Tc00.1047053510187.100, Glucokinase 1, putative in Trypanosoma cruzi

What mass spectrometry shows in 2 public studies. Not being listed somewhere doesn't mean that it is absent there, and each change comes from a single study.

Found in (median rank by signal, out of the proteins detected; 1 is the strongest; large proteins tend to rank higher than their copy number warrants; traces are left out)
- epimastigotes  #890 of 7500 (1 study)
- cultured cells  #610 of 1900 (1 study)
- cultured cells  #810 of 1900 (1 study)
- trypomastigotes  #1300 of 3400 (1 study)

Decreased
- amastigote vs epimastigote stage — Trypanosoma cruzi CL Brener parasites — 9.6-fold (n=8)